# H2BC21 Histone H2B, Oryctolagus cuniculus

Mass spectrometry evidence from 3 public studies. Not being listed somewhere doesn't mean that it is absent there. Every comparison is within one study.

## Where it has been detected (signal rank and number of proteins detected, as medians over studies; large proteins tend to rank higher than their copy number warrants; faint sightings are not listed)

- liver	#140 of 1100 (1 study)
- liver (Oryctolagus cuniculus with Rabbit haemorrhagic disease virus)	#160 of 1200 (1 study)
- heart left ventricle	#1500 of 4300 (1 study)

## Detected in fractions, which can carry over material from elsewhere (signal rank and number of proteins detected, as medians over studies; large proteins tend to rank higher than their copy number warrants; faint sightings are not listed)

- brain, extracellular vesicles	#320 of 1600 (1 study)